== Glutaredoxin (BP0680), Bordetella pertussis ==

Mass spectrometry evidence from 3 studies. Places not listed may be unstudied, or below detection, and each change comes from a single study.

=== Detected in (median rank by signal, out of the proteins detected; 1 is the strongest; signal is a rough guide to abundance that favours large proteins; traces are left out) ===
* cultured cells; no. 650 of 1900 (2 studies, 620 to 680)

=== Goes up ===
* Bordetella pertussis Tohama I cultured in Steiner-Scholte medium | hfq deletion vs wild type, both in iron-replete medium | 1.8-fold (n=4)
* Bordetella pertussis Tohama I cultured in Steiner-Scholte medium | iron-depleted vs iron-replete medium, wild type | 2.2-fold (n=4)

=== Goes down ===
* Bordetella pertussis Tohama I cultured in Steiner-Scholte medium | hfq deletion vs wild type, both in iron-depleted medium | quantified only in WT iron-depleted (n=4)
* Bordetella pertussis Tohama I cultured in Steiner-Scholte medium | iron-depleted vs iron-replete medium, hfq mutant | quantified only in hfq mutant iron-replete (n=4)